**yhaM (3'-5' exoribonuclease YhaM), Bacillus subtilis**

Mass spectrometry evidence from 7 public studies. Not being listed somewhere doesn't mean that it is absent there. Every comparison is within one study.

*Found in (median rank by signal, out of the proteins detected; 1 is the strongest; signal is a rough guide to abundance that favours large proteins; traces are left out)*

  pellicle biofilm  #650 of 2500 (1 study)
  cultured cells  #640 of 1700 (6 studies, 390 to 760)

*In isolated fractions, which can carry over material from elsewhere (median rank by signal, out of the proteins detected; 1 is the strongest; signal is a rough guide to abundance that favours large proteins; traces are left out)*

  cultured cells, soluble fraction  #470 of 1700 (1 study)

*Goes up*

  transition phase vs late exponential phase, ymcA deletion, in Bacillus subtilis 168 cells grown in LB: 1.5x (n=4)

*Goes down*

  3% ethanol (60 min) vs untreated, in rsbRA/rsbS stop-codon strain, in Bacillus subtilis PY79 cells with stop codons in rsbRA and rsbS and deletion of other stressosome components: 1.6x (n=3)